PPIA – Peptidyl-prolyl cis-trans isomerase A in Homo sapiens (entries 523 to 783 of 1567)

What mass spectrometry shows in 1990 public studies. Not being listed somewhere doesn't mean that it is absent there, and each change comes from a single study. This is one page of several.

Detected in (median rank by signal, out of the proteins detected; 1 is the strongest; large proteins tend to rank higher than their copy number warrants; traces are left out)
testicular peritubular cells: #39 of 2600 (2 studies, 32 to 46)
colorectal tumor: #49 of 4000 (5 studies, 7 to 80)
MDA-MB-231-LM2 cells: #58 of 5600 (1 study)
skin mast cells: #42 of 2900 (1 study)
exocrine pancreas: #60 of 5800 (2 studies, 49 to 70)
A549 cells (Homo sapiens with Severe acute respiratory syndrome coronavirus 2): #50 of 4100 (4 studies, 25 to 120)
cancer-associated fibroblasts: #64 of 6700 (2 studies, 6 to 120)
A-498 cells: #68 of 7400 (1 study)
fibroblasts: #60 of 5700 (6 studies, 23 to 130)
A549 cells (Homo sapiens with Simian adenovirus Y25 with Severe acute respiratory syndrome coronavirus 2): #64 of 6400 (1 study)
substantia nigra: #46 of 3200 (4 studies, 20 to 80)
vertebra: #61 of 5700 (1 study)
SW480 and SW620 cells: #49 of 3700 (1 study)
HSMM-C3 cells: #52 of 4100 (1 study)
RH36 cells: #53 of 4300 (1 study)
hepatocyte spheroids: #46 of 3200 (3 studies, 41 to 130)
dental pulp: #24 of 870 (1 study)
ovarian carcinoma: #54 of 4400 (1 study)
temporal lobe: #50 of 3800 (1 study)
bone marrow reticulocytes: #34 of 1700 (1 study)
UPMD2 cells: #46 of 3200 (1 study)
pancreatic islets: #56 of 4700 (3 studies, 29 to 76)
hepatocyte-like cells: #47 of 3300 (1 study)
CA1 region of hippocampus: #60 of 5300 (1 study)
bone marrow stromal stem cells: #50 of 3700 (1 study)
cartilage chondrocytes: #46 of 3100 (1 study)
iPSC-derived neural stem cells (Homo sapiens with Zika virus): #32 of 1500 (1 study)
N/TERT keratinocytes: #57 of 4700 (1 study)
myotubes: #42 of 2500 (3 studies, 17 to 58)
synovial fibroblasts: #39 of 2200 (3 studies, 11 to 44)
SNU-C5 cells: #75 of 8000 (1 study)
BT-20 cells: #66 of 6000 (2 studies, 3 to 130)
BT-549 cells: #65 of 5900 (4 studies, 26 to 130)
blood platelets: #43 of 2600 (4 studies, 34 to 100)
PSN1 cells: #80 of 8900 (1 study)
neuroblastoma cells: #44 of 2700 (2 studies, 32 to 56)
iPSC-derived astrocytes: #70 of 6800 (4 studies, 7 to 290)
ovary: #52 of 3600 (2 studies, 33 to 70)
colon: #45 of 2700 (9 studies, middle half 41 to 79)
low-density neutrophils: #49 of 3200 (1 study)
ileal surface epithelium: #28 of 1100 (1 study)
BT12 cells: #42 of 2400 (1 study)
EA.hy926 cells: #77 of 7900 (2 studies, 14 to 140)
HCCLM3 cells: #67 of 5800 (1 study)
HFE145 cells: #43 of 2400 (1 study)
SKOV3-IP1 cells: #70 of 6300 (1 study)
AML blasts: #67 of 5800 (2 studies, 36 to 98)
ACH-3P cells: #45 of 2600 (1 study)
frontal cortex: #52 of 3500 (6 studies, 4 to 95)
brown adipocytes: #49 of 3100 (1 study)
ERα-CALUX cells: #61 of 4700 (1 study)
MEL202 R625G-DEG cells: #79 of 7900 (1 study)
HLE-B3 cells: #61 of 4600 (1 study)
astrocytes (Homo sapiens with Human immunodeficiency virus 1 with Severe acute respiratory syndrome coronavirus 2): #67 of 5600 (1 study)
GP2d cells: #71 of 6200 (1 study)
bladder cancer cell lines: #63 of 4900 (1 study)
breast tumor: #52 of 3200 (9 studies, middle half 24 to 56)
brain: #57 of 3800 (7 studies, 25 to 99)
colorectal cancer organoids: #62 of 4600 (4 studies, 14 to 92)
SiHa cells: #35 of 1400 (1 study)
HFF-1 cells (Homo sapiens with Human betaherpesvirus 5): #66 of 5100 (1 study)
liver sinusoidal endothelial cells: #77 of 6800 (1 study)
aortic valve: #58 of 3800 (1 study)
synovial membrane: #79 of 7000 (1 study)
kidney tubular epithelial cells: #91 of 9200 (1 study)
UPMM2 cells: #52 of 3000 (1 study)
retina: #61 of 4100 (2 studies, 53 to 69)
OV231 cells: #81 of 7200 (1 study)
pluripotent stem cell-derived neurons: #61 of 4100 (1 study)
retinal pigment epithelium: #81 of 7100 (1 study)
tumor: #76 of 6200 (1 study)
iPSC-derived cardiac cells: #80 of 6800 (1 study)
thyroid: #43 of 1900 (3 studies, 23 to 66)
pancreatic stellate cells: #50 of 2600 (2 studies, 6 to 95)
C3A cells: #58 of 3400 (1 study)
acute myeloid leukemia cells: #65 of 4300 (1 study)
monocytes (Homo sapiens with Zika virus): #53 of 2800 (1 study)
EGI-1 cells: #76 of 5800 (1 study)
colon submucosa/wall: #55 of 3000 (1 study)
pancreas: #51 of 2600 (7 studies, 26 to 85)
seminal plasma: #28 of 780 (1 study)
HFFF2 cells (Homo sapiens with Human betaherpesvirus 5): #83 of 6800 (1 study)
fibroblasts (Homo sapiens with human cytomegalovirus): #82 of 6600 (1 study)
honeycomb cyst airway: #60 of 3500 (1 study)
HEK293T cells (Homo sapiens with Human immunodeficiency virus 2): #29 of 820 (1 study)
WI-38 cells: #51 of 2500 (1 study)
HCC827 cells: #68 of 4500 (2 studies, 28 to 110)
cortical organoids: #71 of 4800 (5 studies, 26 to 190)
CuFi-5 cells: #62 of 3700 (1 study)
intrahepatic cholangiocarcinoma cell lines: #53 of 2700 (1 study)
pancreatic ductal adenocarcinoma cells: #39 of 1400 (1 study)
HFF-1 cells (Homo sapiens with Monkeypox virus): #57 of 3000 (1 study)
Huh7 cells (Homo sapiens with MERS coronavirus): #86 of 6900 (1 study)
HFFF-TERT fibroblasts (Homo sapiens with Vaccinia virus): #87 of 6900 (2 studies, 86 to 88)
intestinal organoids: #36 of 1200 (2 studies, 14 to 58)
myoblasts (Homo sapiens with Zika virus): #60 of 3300 (1 study)
pleura: #78 of 5500 (1 study)
neutrophils: #58 of 3100 (4 studies, 48 to 96)
bone marrow mesenchymal stromal cells: #73 of 4800 (2 studies, 57 to 89)
RERF-LC-KJ cells: #60 of 3300 (1 study)
ascending colon: #50 of 2300 (1 study)
nasal epithelium ALI culture: #69 of 4300 (1 study)
Hs68 cells: #36 of 1200 (1 study)
A431/CCKBR cells: #63 of 3500 (1 study)
HCC38 cells: #33 of 960 (1 study)
HFFF-TERT fibroblasts: #88 of 6900 (2 studies, 88 to 89)
OSU-CLL cells: #31 of 840 (1 study)
peripheral blood mononuclear cells: #83 of 5900 (5 studies, 15 to 370)
stem cell-derived cardiomyocyte aggregates: #68 of 4000 (1 study)
JJN-3 cells: #100 of 8400 (1 study)
adrenal medulla: #54 of 2400 (1 study)
nasal epithelium ALI culture (Homo sapiens with Severe acute respiratory syndrome coronavirus 2): #72 of 4300 (1 study)
imBMEP-A cells: #65 of 3500 (1 study)
brainstem: #70 of 4000 (1 study)
fibroblasts (Homo sapiens with Murine respirovirus): #95 of 7300 (1 study)
H1792 cells: #60 of 2900 (1 study)
proximal colon: #44 of 1600 (1 study)
skin: #47 of 1800 (16 studies, middle half 40 to 68)
duodenum: #41 of 1300 (2 studies, 22 to 60)
HSC-6 cells: #64 of 3200 (1 study)
HEK293T cells (Homo sapiens with Human immunodeficiency virus 1): #32 of 800 (1 study)
infrarenal aorta: #56 of 2300 (1 study)
distal colon: #46 of 1600 (1 study)
blood neutrophils: #68 of 3500 (10 studies, middle half 48 to 91)
white matter: #52 of 2000 (6 studies, 15 to 99)
pelvis: #86 of 5400 (1 study)
medulla oblongata: #63 of 2900 (1 study)
breast: #60 of 2600 (5 studies, 24 to 79)
HFFF2 cells: #96 of 6700 (1 study)
tear fluid and conjunctival cells: #39 of 1100 (1 study)
iPS cells: #69 of 3400 (5 studies, 12 to 220)
bronchial epithelial cells (Homo sapiens with Severe acute respiratory syndrome-related coronavirus): #88 of 5400 (1 study)
breast lobules: #36 of 900 (1 study)
embryoid bodies: #100 of 7200 (1 study)
tear fluid: #55 of 2100 (8 studies, middle half 42 to 82)
monocytes: #65 of 2900 (4 studies, 17 to 91)
podocytes: #62 of 2700 (2 studies, 32 to 93)
C-28/I2 cells: #75 of 3800 (1 study)
SGBS preadipocytes: #62 of 2600 (1 study)
BxPC-3 cells: #65 of 2800 (4 studies, 17 to 95)
stratum corneum: #73 of 3500 (1 study)
foreskin fibroblasts: #68 of 3000 (3 studies, 35 to 140)
placenta: #50 of 1600 (3 studies, 25 to 52)
urothelial cells (Homo sapiens with BK polyomavirus): #110 of 7500 (1 study)
trophoblast stem cells: #83 of 4400 (1 study)
breast cell lines: #61 of 2300 (1 study)
lentoid bodies: #120 of 8700 (1 study)
monocyte-derived macrophages: #75 of 3400 (11 studies, middle half 36 to 110)
ovarian clear cell carcinoma cells: #100 of 6100 (1 study)
bronchial epithelial cells (Homo sapiens with Severe acute respiratory syndrome coronavirus 2): #94 of 5400 (1 study)
THP-1 macrophages (Homo sapiens with Vaccinia virus): #110 of 7200 (1 study)
skeletal muscle myotubes: #76 of 3400 (2 studies, 22 to 130)
HFFF-TERT fibroblasts (Homo sapiens with human cytomegalovirus): #100 of 5800 (1 study)
colon mucosa: #82 of 3700 (4 studies, 67 to 95)
786-O cells: #44 of 1100 (2 studies, 5 to 83)
urothelial cells: #120 of 7500 (1 study)
SNU-475 cells: #43 of 1000 (1 study)
naive pluripotent stem cells: #89 of 4300 (1 study)
HFFF-TERT fibroblasts (Homo sapiens with Human betaherpesvirus 5): #110 of 7000 (2 studies, 73 to 160)
exocrine pancreas parenchyma: #68 of 2500 (1 study)
lung airway cells: #54 of 1500 (1 study)
liver: #96 of 4700 (21 studies, middle half 74 to 150)
uterine fluid: #70 of 2400 (1 study)
C-33 A cells: #53 of 1400 (1 study)
meningioma: #47 of 1100 (3 studies, 36 to 70)
LM2 cells: #120 of 7400 (1 study)
renal proximal tubular epithelial cells (Homo sapiens with BK polyomavirus): #130 of 7500 (1 study)
iPSC-derived cortical neurons: #110 of 5500 (2 studies, 31 to 180)
kidney: #76 of 2700 (10 studies, middle half 54 to 110)
Ishikawa cells: #110 of 5400 (2 studies, 25 to 190)
primary hepatocytes: #100 of 4900 (3 studies, 32 to 110)
OCI-AML2 cells: #110 of 5200 (2 studies, 25 to 190)
renal proximal tubular epithelial cells: #130 of 7500 (1 study)
kidney cortex: #84 of 3100 (3 studies, 79 to 150)
meninges: #80 of 2800 (2 studies, 53 to 110)
seminal vesicle: #65 of 1800 (1 study)
anus: #77 of 2600 (1 study)
stem cell-derived cerebral organoids: #110 of 5600 (1 study)
craniopharyngioma: #92 of 3600 (1 study)
SU.86.86 cells: #140 of 7900 (1 study)
gingival crevicular fluid (Homo sapiens with microbial community): #77 of 2500 (1 study)
ARPE-19 cells: #130 of 6600 (2 studies, 25 to 230)
subcutaneous adipose tissue: #86 of 3100 (4 studies, 20 to 120)
terminal ileum: #61 of 1500 (1 study)
Tig120 fibroblasts: #92 of 3500 (1 study)
red blood cells: #34 of 480 (8 studies, middle half 26 to 56)
carotid artery: #55 of 1200 (2 studies, 43 to 67)
placental villi (Homo sapiens with Zika virus): #90 of 3200 (1 study)
ReN-derived astrocytes: #77 of 2300 (1 study)
fibroblastic foci: #72 of 2000 (2 studies, 68 to 75)
gastric tumor tissue immune cells: #65 of 1600 (1 study)
bronchial epithelial cells: #97 of 3600 (2 studies, 93 to 100)
SCC-25 cells: #92 of 3300 (1 study)
A549-hACE2 cells: #130 of 6700 (1 study)
kidney tubulointerstitium: #130 of 6800 (1 study)
olfactory bulb: #90 of 3000 (2 studies, 56 to 120)
A549-hACE2 cells (Homo sapiens with Severe acute respiratory syndrome coronavirus 2): #140 of 6700 (1 study)
left ventricle: #120 of 5000 (5 studies, 56 to 240)
adrenal gland: #130 of 6300 (3 studies, 61 to 170)
epithelium overlying fibroblastic foci: #83 of 2500 (1 study)
testis: #130 of 5700 (1 study)
metastatic tumor: #76 of 2100 (1 study)
lung alveoli: #69 of 1700 (1 study)
left atrium: #120 of 5300 (1 study)
placental villi: #96 of 3200 (1 study)
prostate: #85 of 2500 (5 studies, 38 to 130)
glomerulus: #65 of 1400 (5 studies, 6 to 110)
hematopoietic stem cells: #100 of 3500 (1 study)
endometrial organoids: #56 of 1100 (1 study)
ocular surface: #69 of 1600 (1 study)
bronchoalveolar lavage fluid: #75 of 1800 (5 studies, 24 to 190)
NCI-H929 cells: #160 of 8500 (1 study)
proximal tubular epithelial cells: #140 of 6400 (1 study)
glomeruli: #61 of 1200 (4 studies, 34 to 100)
cerebellar cortex: #60 of 1100 (2 studies, 18 to 100)
limbal epithelial stem cells: #110 of 4100 (1 study)
nasal mucosa: #88 of 2400 (2 studies, 61 to 120)
ventricular zone: #92 of 2600 (1 study)
LNCaP-abl cells: #79 of 1900 (1 study)
MSTO-211H spheroids: #35 of 360 (1 study)
gingiva: #70 of 1400 (1 study)
Hs 578T cells: #140 of 5600 (2 studies, 110 to 170)
occipital artery: #120 of 4200 (1 study)
premotor cortex: #120 of 3700 (1 study)
mesenchymal stem cells: #130 of 4800 (4 studies, 39 to 290)
leukocytes: #59 of 880 (1 study)
lens: #59 of 880 (2 studies, 46 to 72)
rectal cancer: #130 of 4000 (1 study)
bile duct: #100 of 2800 (2 studies, 79 to 130)
epiretinal membrane: #68 of 1200 (1 study)
sural nerve: #61 of 920 (1 study)
NCM460 cells: #74 of 1300 (1 study)
cortical plate: #100 of 2600 (1 study)
hepatic stellate cells: #160 of 6400 (1 study)
SaOS-2 cells: #150 of 5400 (2 studies, 130 to 170)
gingival crevicular fluid: #61 of 880 (1 study)
small airway: #110 of 2600 (1 study)
adipocytes: #130 of 3700 (2 studies, 76 to 180)
sonicate fluid: #91 of 1900 (2 studies, 69 to 110)
oral squamous cell carcinoma tissue: #87 of 1700 (1 study)
olfactory mucosa: #120 of 3300 (1 study)
mature scar: #80 of 1400 (1 study)
cervix: #46 of 460 (1 study)
patient-derived tumoroids: #180 of 6600 (1 study)
SF188 cells: #110 of 2800 (1 study)
carotid atherosclerotic plaque: #120 of 3000 (2 studies, 86 to 150)
right atrium: #160 of 5200 (2 studies, 120 to 190)
intervertebral disc (Homo sapiens with Mycobacterium tuberculosis): #81 of 1400 (1 study)
lymphoblastoid cells: #130 of 3600 (2 studies, 59 to 200)
skeletal muscle interstitial fluid: #43 of 380 (1 study)
upper respiratory tract swabs (Homo sapiens with Severe acute respiratory syndrome coronavirus 2): #77 of 1200 (1 study)
differentiated neurons: #130 of 3200 (1 study)
lymph node perfusate: #86 of 1500 (1 study)
visceral adipose tissue: #110 of 2300 (3 studies, 20 to 190)
tubulointerstitium: #81 of 1300 (1 study)
pelvis bone marrow: #170 of 5500 (1 study)
skull: #150 of 4200 (2 studies, 88 to 210)
vertebral bone: #43 of 360 (1 study)
dermis: #96 of 1800 (2 studies, 96 to 97)
vestibular schwannoma: #53 of 530 (1 study)
cultured adipocytes: #180 of 6000 (1 study)